Title: VRK2 Protein kinase domain-containing protein, Gallus gallus

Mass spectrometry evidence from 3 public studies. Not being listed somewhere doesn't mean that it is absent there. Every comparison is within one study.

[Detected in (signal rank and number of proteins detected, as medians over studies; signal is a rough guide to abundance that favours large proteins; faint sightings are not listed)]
- bursa of Fabricius (Gallus gallus with Reticuloendotheliosis virus) [no. 2800 of 5600 (1 study)]
- chondrogenic micromass culture [no. 3900 of 5900 (1 study)]

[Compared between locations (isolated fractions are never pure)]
- Gallus gallus embryo cells | migrasomes (collagen) vs cell body | 2.8x lower (n=3)
- Gallus gallus embryo cells | migrasomes (trypsin) vs cell body | 3.2x lower (n=2)